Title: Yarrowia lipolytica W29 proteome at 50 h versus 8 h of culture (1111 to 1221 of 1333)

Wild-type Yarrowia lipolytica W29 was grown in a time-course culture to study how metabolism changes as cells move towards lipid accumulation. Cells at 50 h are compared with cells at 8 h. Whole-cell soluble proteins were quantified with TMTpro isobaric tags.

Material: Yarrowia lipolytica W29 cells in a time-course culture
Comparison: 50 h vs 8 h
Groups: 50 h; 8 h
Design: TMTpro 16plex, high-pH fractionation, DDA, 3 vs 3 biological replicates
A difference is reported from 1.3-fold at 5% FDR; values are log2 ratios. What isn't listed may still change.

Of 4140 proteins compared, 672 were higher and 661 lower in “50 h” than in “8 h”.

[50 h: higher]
Id	Description	Log2 fold change
YALI_ATCC20460_F011710.1	Note:Similar to PFK26 6-phosphofructo-2-kinase 1 (Saccharomyces cerevisiae (strain ATCC 204508 / S288c))	+0.5
YALI_ATCC20460_E001900.1	Note:Similar to SPBP8B7.18c Putative hydroxymethylpyrimidine/phosphomethylpyrimidine kinase 2 (Schizosaccharomyces pombe (strain 972 / ATCC 24843))	+0.5
YALI_ATCC20460_E012620.1	Note:Similar to rhb1 GTP-binding protein rhb1 (Schizosaccharomyces pombe (strain 972 / ATCC 24843))	+0.5
YALI_ATCC20460_A003510.1	Note:Similar to VMA5 V-type proton ATPase subunit C (Saccharomyces cerevisiae (strain ATCC 204508 / S288c))	+0.5
YALI_ATCC20460_E004790.1	Note:Protein of unknown function	+0.5
YALI_ATCC20460_B002150.1	Note:Similar to PKH2 Serine/threonine-protein kinase PKH2 (Candida albicans (strain SC5314 / ATCC MYA-2876))	+0.5
YALI_ATCC20460_D011040.1	Note:Similar to YALI0D26906g FAS1 domain-containing protein YALI0D26906g (Yarrowia lipolytica (strain CLIB 122 / E 150))	+0.5
YALI_ATCC20460_E003030.1	Note:Protein of unknown function	+0.5
YALI_ATCC20460_D009490.1	Note:Similar to SPCC1672.11c Probable cation-transporting ATPase C1672.11c (Schizosaccharomyces pombe (strain 972 / ATCC 24843))	+0.5
MIC60	Note:Similar to MIC60 MICOS complex subunit MIC60 (Yarrowia lipolytica (strain CLIB 122 / E 150))	+0.5
YALI_ATCC20460_F007270.1	Note:Protein of unknown function	+0.5
YALI_ATCC20460_B006050.1	Note:Similar to PRE2 Proteasome subunit beta type-5 (Saccharomyces cerevisiae (strain ATCC 204508 / S288c))	+0.5
YALI_ATCC20460_F001280.1	Note:Protein of unknown function	+0.5
YALI_ATCC20460_A000710.1	Note:Similar to SDH8 Succinate dehydrogenase assembly factor 4, mitochondrial (Saccharomyces cerevisiae (strain ATCC 204508 / S288c))	+0.5
YALI_ATCC20460_E001250.1	Note:Similar to SPAC890.06 Probable nucleoporin C890.06 (Schizosaccharomyces pombe (strain 972 / ATCC 24843))	+0.5
YALI_ATCC20460_B001460.1	Note:Protein of unknown function	+0.5
YALI_ATCC20460_C002470.1	Note:Similar to SIS2 Protein SIS2 (Candida tropicalis)	+0.5
YALI_ATCC20460_E008090.1	Note:Similar to BCKDK Branched-chain alpha-ketoacid dehydrogenase kinase (Bos taurus)	+0.5
YALI_ATCC20460_E006550.1	Note:Similar to SPAC1952.08c Pyridoxamine 5'-phosphate oxidase C1952.08c homolog (Schizosaccharomyces pombe (strain 972 / ATCC 24843))	+0.5
YALI_ATCC20460_F011800.1	Note:Similar to RKM4 Ribosomal lysine N-methyltransferase 4 (Saccharomyces cerevisiae (strain ATCC 204508 / S288c))	+0.5
YALI_ATCC20460_C008010.1	Note:Protein of unknown function	+0.5
YALI_ATCC20460_A006400.1	Note:Protein of unknown function	+0.5
YALI_ATCC20460_A006730.1	Note:Similar to PMP47B Peroxisomal membrane protein PMP47B (Candida boidinii)	+0.5
YALI_ATCC20460_E014460.1	Note:Similar to apaH Bis(5'-nucleosyl)-tetraphosphatase, symmetrical (Janthinobacterium sp. (strain Marseille))	+0.5
YALI_ATCC20460_B000790.1	Note:Protein of unknown function	+0.5
YALI_ATCC20460_E007810.1	Note:Similar to SLC1 1-acyl-sn-glycerol-3-phosphate acyltransferase (Saccharomyces cerevisiae (strain ATCC 204508 / S288c))	+0.5
YALI_ATCC20460_E007830.1		+0.5
YALI_ATCC20460_F005560.1	Note:Similar to rga1 Rho-type GTPase-activating protein 1 (Schizosaccharomyces pombe (strain 972 / ATCC 24843))	+0.5
YALI_ATCC20460_A002320.1	Note:Similar to Ech1 Delta(3,5)-Delta(2,4)-dienoyl-CoA isomerase, mitochondrial (Mus musculus)	+0.5
YALI_ATCC20460_D004830.1	Note:Similar to SPBC1861.05 Pseudouridine-metabolizing bifunctional protein C1861.05 (Schizosaccharomyces pombe (strain 972 / ATCC 24843))	+0.5
YALI_ATCC20460_E004440.1	Note:Similar to AVT3 Vacuolar amino acid transporter 3 (Saccharomyces cerevisiae (strain ATCC 204508 / S288c))	+0.5
YALI_ATCC20460_A004080.1	Note:Similar to CUB1 Cu(2+) suppressing and bleomycin sensitive protein 1 (Saccharomyces cerevisiae (strain ATCC 204508 / S288c))	+0.5
YALI_ATCC20460_E014070.1	Note:Similar to ycjY Uncharacterized protein YcjY (Escherichia coli (strain K12))	+0.5
YALI_ATCC20460_D006600.1	Note:Protein of unknown function	+0.5
YALI_ATCC20460_D010000.1	Note:Similar to RPL15B Large ribosomal subunit protein eL15B (Saccharomyces cerevisiae (strain ATCC 204508 / S288c))	+0.5
YALI_ATCC20460_D009730.1	Note:Similar to vps26 Vacuolar protein sorting-associated protein 26 (Schizosaccharomyces pombe (strain 972 / ATCC 24843))	+0.5
YALI_ATCC20460_F009160.1	Note:Similar to SEC3 Exocyst complex component SEC3 (Saccharomyces cerevisiae (strain ATCC 204508 / S288c))	+0.5
YALI_ATCC20460_E007450.1		+0.5
YALI_ATCC20460_F007430.1	Note:Similar to GDH NADP-specific glutamate dehydrogenase (Penicillium chrysogenum)	+0.5
YALI_ATCC20460_C005740.1	Note:Protein of unknown function	+0.5
YALI_ATCC20460_C008910.1	Note:Similar to B0495.5 Uncharacterized protein B0495.5 (Caenorhabditis elegans)	+0.5
YALI_ATCC20460_A003330.1	Note:Similar to YTA12 Mitochondrial inner membrane m-AAA protease component YTA12 (Saccharomyces cerevisiae (strain ATCC 204508 / S288c))	+0.5
MVP1	Note:Similar to MVP1 Sorting nexin MVP1 (Yarrowia lipolytica (strain CLIB 122 / E 150))	+0.5
YALI_ATCC20460_D002310.1	Note:Similar to ISW2 ISWI chromatin-remodeling complex ATPase ISW2 (Candida albicans (strain SC5314 / ATCC MYA-2876))	+0.5
YALI_ATCC20460_E013820.1	Note:Similar to cwh43 Protein cwh43 (Schizosaccharomyces pombe (strain 972 / ATCC 24843))	+0.5
COQ4	Note:Similar to COQ4 Ubiquinone biosynthesis protein COQ4, mitochondrial (Yarrowia lipolytica (strain CLIB 122 / E 150))	+0.5
YALI_ATCC20460_F010540.1	Note:Similar to STE23 A-factor-processing enzyme (Saccharomyces cerevisiae (strain ATCC 204508 / S288c))	+0.5
YALI_ATCC20460_D004430.1	Note:Similar to opsB Probable aspartic-type endopeptidase opsB (Aspergillus fumigatus (strain ATCC MYA-4609 / CBS 101355 / FGSC A1100 / Af293))	+0.5
YALI_ATCC20460_E000060.1	Note:Similar to LDB19 Protein LDB19 (Eremothecium gossypii (strain ATCC 10895 / CBS 109.51 / FGSC 9923 / NRRL Y-1056))	+0.5
YALI_ATCC20460_A000390.1	Note:Similar to ENA1 Sodium/potassium exporting P-type ATPase 1 (Schwanniomyces occidentalis)	+0.5
YALI_ATCC20460_D003530.1	Note:Protein of unknown function	+0.5
GLC3	Note:Similar to GLC3 1,4-alpha-glucan-branching enzyme (Yarrowia lipolytica (strain CLIB 122 / E 150))	+0.5
YALI_ATCC20460_D000470.1	Note:Similar to SPBC11G11.07 Uncharacterized protein C11G11.07 (Schizosaccharomyces pombe (strain 972 / ATCC 24843))	+0.5
YALI_ATCC20460_F006870.1	Note:Similar to CPS1 Carboxypeptidase S (Saccharomyces cerevisiae (strain ATCC 204508 / S288c))	+0.5
YALI_ATCC20460_F009320.1	Note:Similar to CSC1 Calcium permeable stress-gated cation channel 1 (Saccharomyces cerevisiae (strain ATCC 204508 / S288c))	+0.5
YALI_ATCC20460_F005890.1		+0.5

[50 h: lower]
Id	Name	Log2 fold change
YALI_ATCC20460_E008470.1	Note:Similar to YMR310C Putative methyltransferase YMR310C (Saccharomyces cerevisiae (strain ATCC 204508 / S288c))	-0.5
YALI_ATCC20460_F010950.1	Note:Similar to YSA1 ADP-ribose pyrophosphatase (Saccharomyces cerevisiae (strain ATCC 204508 / S288c))	-0.5
YALI_ATCC20460_B007420.1	Note:Similar to PMI1 Mannose-6-phosphate isomerase (Candida albicans (strain SC5314 / ATCC MYA-2876))	-0.5
YALI_ATCC20460_A003250.1	Note:Similar to FOL2 GTP cyclohydrolase 1 (Saccharomyces cerevisiae (strain ATCC 204508 / S288c))	-0.5
YALI_ATCC20460_E010470.1	Note:Similar to IES6 Chromatin-remodeling complex subunit IES6 (Saccharomyces cerevisiae (strain ATCC 204508 / S288c))	-0.5
YALI_ATCC20460_B009030.1	Note:Protein of unknown function	-0.5
YALI_ATCC20460_E004370.1	Note:Similar to LCP5 U3 small nucleolar ribonucleoprotein protein LCP5 (Saccharomyces cerevisiae (strain ATCC 204508 / S288c))	-0.5
YALI_ATCC20460_F011690.1	Note:Similar to alp11 Cell polarity protein alp11 (Schizosaccharomyces pombe (strain 972 / ATCC 24843))	-0.5
YALI_ATCC20460_E003560.1	Note:Similar to ltv1 Protein LTV1 (Schizosaccharomyces pombe (strain 972 / ATCC 24843))	-0.5
YALI_ATCC20460_E013380.1	Note:Similar to PRE4 Proteasome subunit beta type-7 (Saccharomyces cerevisiae (strain ATCC 204508 / S288c))	-0.5
YALI_ATCC20460_E010660.1	Note:Protein of unknown function	-0.5
RBK1	Note:Similar to RBK1 Ribokinase (Saccharomyces cerevisiae (strain ATCC 204508 / S288c))	-0.5
YALI_ATCC20460_E011730.1	Note:Protein of unknown function	-0.5
YALI_ATCC20460_F012540.1		-0.5
SRP54	Note:Similar to SRP54 Signal recognition particle subunit SRP54 (Yarrowia lipolytica (strain CLIB 122 / E 150))	-0.5
YALI_ATCC20460_D009290.1	Note:Similar to ARB1 ABC transporter ATP-binding protein ARB1 (Saccharomyces cerevisiae (strain ATCC 204508 / S288c))	-0.5
NBP35	Note:Similar to NBP35 Cytosolic Fe-S cluster assembly factor NBP35 (Yarrowia lipolytica (strain CLIB 122 / E 150))	-0.5
YALI_ATCC20460_B005520.1	Note:Similar to PAA1 Polyamine N-acetyltransferase 1 (Saccharomyces cerevisiae (strain ATCC 204508 / S288c))	-0.5
YALI_ATCC20460_D005430.1	Note:Similar to BUD20 Bud site selection protein 20 (Saccharomyces cerevisiae (strain ATCC 204508 / S288c))	-0.5
srp72	Note:Similar to srpa-72 Signal recognition particle subunit SRP72 (Caenorhabditis elegans)	-0.5
YALI_ATCC20460_D009630.1	Note:Similar to CDC3 Cell division control protein 3 (Candida albicans)	-0.5
YALI_ATCC20460_E007960.1	Note:Similar to TUB1 Tubulin alpha chain (Pneumocystis carinii)	-0.5
URA3	Note:Similar to URA3 Orotidine 5'-phosphate decarboxylase (Yarrowia lipolytica (strain CLIB 122 / E 150))	-0.5
YALI_ATCC20460_F006680.1	Note:Similar to YALI0F16005g Eukaryotic translation initiation factor 3 subunit H (Yarrowia lipolytica (strain CLIB 122 / E 150))	-0.5
YALI_ATCC20460_C006510.1	Note:Similar to ICL1 Isocitrate lyase (Yarrowia lipolytica (strain CLIB 122 / E 150))	-0.5
YALI_ATCC20460_E011610.1	Note:Protein of unknown function	-0.5
YALI_ATCC20460_B008760.1	Note:Similar to DUS1 tRNA-dihydrouridine(16/17) synthase	-0.5
YALI_ATCC20460_F008620.1	Note:Similar to orf19.4149.1 Small ribosomal subunit protein uS17 (Candida albicans (strain SC5314 / ATCC MYA-2876))	-0.5
YALI_ATCC20460_D002130.1	Note:Similar to SPAC56F8.02 Uncharacterized protein C56F8.02 (Schizosaccharomyces pombe (strain 972 / ATCC 24843))	-0.5
YALI_ATCC20460_E002870.1	Note:Similar to gad8 Serine/threonine-protein kinase gad8 (Schizosaccharomyces pombe (strain 972 / ATCC 24843))	-0.5
CGI121	Note:Similar to CGI121 EKC/KEOPS complex subunit CGI121 (Yarrowia lipolytica (strain CLIB 122 / E 150))	-0.5
YALI_ATCC20460_E012960.1	Note:Similar to txl1 Thioredoxin-like protein 1 (Schizosaccharomyces pombe (strain 972 / ATCC 24843))	-0.5
YALI_ATCC20460_B000170.1	Note:Similar to MET13 Methylenetetrahydrofolate reductase 2 (Saccharomyces cerevisiae (strain ATCC 204508 / S288c))	-0.5
YALI_ATCC20460_C002130.1	Note:Similar to MSRB5 Peptide methionine sulfoxide reductase B5 (Arabidopsis thaliana)	-0.5
YALI_ATCC20460_F005370.1	Note:Similar to TRM10 tRNA (guanine(9)-N1)-methyltransferase (Yarrowia lipolytica (strain CLIB 122 / E 150))	-0.5
YALI_ATCC20460_A002180.1	Note:Similar to TOM20 Mitochondrial import receptor subunit TOM20 (Saccharomyces cerevisiae (strain ATCC 204508 / S288c))	-0.5
YALI_ATCC20460_E008730.1	Note:Similar to CYB2 L-lactate dehydrogenase (cytochrome) (Wickerhamomyces anomalus)	-0.5
SNU13	Note:Similar to SNU13 13 kDa ribonucleoprotein-associated protein (Yarrowia lipolytica (strain CLIB 122 / E 150))	-0.5
YALI_ATCC20460_F006840.1	Note:Similar to amdS Acetamidase (Aspergillus oryzae (strain ATCC 42149 / RIB 40))	-0.5
YALI_ATCC20460_A000970.1	Note:Similar to menG Demethylmenaquinone methyltransferase (Paenarthrobacter aurescens (strain TC1))	-0.5
PEX6	Note:Similar to PEX6 Peroxisomal ATPase PEX6 (Yarrowia lipolytica (strain CLIB 122 / E 150))	-0.5
YALI_ATCC20460_F007440.1	Note:Similar to DUG1 Cys-Gly metallodipeptidase DUG1 (Candida albicans (strain SC5314 / ATCC MYA-2876))	-0.5
YALI_ATCC20460_D005530.1	Note:Similar to SPCC794.11c ENTH domain-containing protein C794.11c (Schizosaccharomyces pombe (strain 972 / ATCC 24843))	-0.5
YALI_ATCC20460_E003920.1	Note:Similar to PEX14 Peroxisomal membrane protein PEX14 (Pichia angusta)	-0.5
YALI_ATCC20460_E009300.1		-0.5
YALI_ATCC20460_E010460.1	Note:Similar to SPBC543.02c DnaJ homolog subfamily C member 7 homolog (Schizosaccharomyces pombe (strain 972 / ATCC 24843))	-0.5
LYS4	Note:Similar to LYS4 Homoaconitase, mitochondrial (Yarrowia lipolytica (strain CLIB 122 / E 150))	-0.5
YALI_ATCC20460_E008940.1	Note:Similar to GCD1 Translation initiation factor eIF2B subunit gamma (Saccharomyces cerevisiae (strain ATCC 204508 / S288c))	-0.5
YALI_ATCC20460_F013070.1	Note:Similar to SPBC29A3.06 Probable U3 small nucleolar RNA-associated protein 18 (Schizosaccharomyces pombe (strain 972 / ATCC 24843))	-0.5
YALI_ATCC20460_C008820.1	Note:Similar to SPBC2G2.13c Deoxycytidylate deaminase (Schizosaccharomyces pombe (strain 972 / ATCC 24843))	-0.5
YALI_ATCC20460_F005140.1	Note:Similar to CDC48 Cell division control protein 48 (Saccharomyces cerevisiae (strain ATCC 204508 / S288c))	-0.5
YALI_ATCC20460_F001440.1	Note:Similar to RPC53 DNA-directed RNA polymerase III subunit RPC4 (Saccharomyces cerevisiae (strain ATCC 204508 / S288c))	-0.5
YALI_ATCC20460_E009250.1	Note:Similar to SPCC576.02 Uncharacterized protein C576.02 (Schizosaccharomyces pombe (strain 972 / ATCC 24843))	-0.5
YALI_ATCC20460_E002900.1	Note:Similar to POX2 Acyl-coenzyme A oxidase 2 (Yarrowia lipolytica (strain CLIB 122 / E 150))	-0.5
YALI_ATCC20460_B002790.1	Note:Similar to NIT3 Omega-amidase NIT3 (Saccharomyces cerevisiae (strain ATCC 204508 / S288c))	-0.5